# Eukaryotic translation initiation factor 6 (EIF6) in Oryza sativa

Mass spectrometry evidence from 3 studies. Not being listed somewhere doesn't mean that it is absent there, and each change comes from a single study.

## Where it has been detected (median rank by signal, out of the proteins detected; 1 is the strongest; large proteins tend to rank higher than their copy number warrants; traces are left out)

• shoot — no. 1800 of 4300 (1 study)
• shoot (Oryza sativa with Rhizoctonia solani) — no. 1900 of 4300 (1 study)
• leaf — no. 3600 of 8200 (2 studies)